# Uncharacterized protein (TGGT1_243930), Toxoplasma gondii

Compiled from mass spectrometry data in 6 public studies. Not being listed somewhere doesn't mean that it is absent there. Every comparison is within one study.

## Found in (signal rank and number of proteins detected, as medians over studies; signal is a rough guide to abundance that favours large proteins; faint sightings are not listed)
- cultured cells: no. 480 of 2600 (1 study)
- tachyzoites: no. 630 of 4400 (3 studies, 290 to 800)

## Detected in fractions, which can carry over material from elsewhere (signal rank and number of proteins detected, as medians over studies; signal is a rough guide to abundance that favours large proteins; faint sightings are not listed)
- tachyzoites, vesicle-depleted supernatant: no. 67 of 510 (1 study)
- tachyzoites, secreted proteins: no. 74 of 610 (1 study)

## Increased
- 1% oxygen vs 21% oxygen, in parasites with wild-type TgPRO, in Toxoplasma gondii tachyzoites (RH dKU80 background) complemented with TgPRO, grown in human fibroblasts and isolated: 1.4× (n=3)
- 1% oxygen vs 21% oxygen, in parasites with RNA-binding-deficient TgPRO mutant, in Toxoplasma gondii tachyzoites (RH dKU80 background) complemented with TgPRO, grown in human fibroblasts and isolated: 1.5× (n=3)